# PF3D7_1209200 – U6 snRNA-associated Sm-like protein LSm7, putative in Plasmodium falciparum [Q8I5V6]

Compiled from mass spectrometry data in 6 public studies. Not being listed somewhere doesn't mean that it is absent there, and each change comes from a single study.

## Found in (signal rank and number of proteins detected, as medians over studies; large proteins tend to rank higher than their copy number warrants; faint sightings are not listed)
cultured cells (Plasmodium falciparum with Homo sapiens)  #290 of 2500 (1 study)
asexual blood stage (Plasmodium falciparum with Homo sapiens)  #610 of 5900 (1 study)
cultured cells  #770 of 3800 (2 studies, 400 to 1100)
gametocytes  #960 of 4300 (1 study)
stage V gametocytes  #870 of 2300 (1 study)

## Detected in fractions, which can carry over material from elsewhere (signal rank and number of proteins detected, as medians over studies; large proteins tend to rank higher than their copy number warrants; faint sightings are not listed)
gametocytes, 45-60% sucrose fraction  #240 of 1700 (1 study)
gametocytes, 25-35% sucrose fraction  #240 of 1600 (1 study)
gametocytes, 35-45% sucrose fraction  #330 of 1700 (1 study)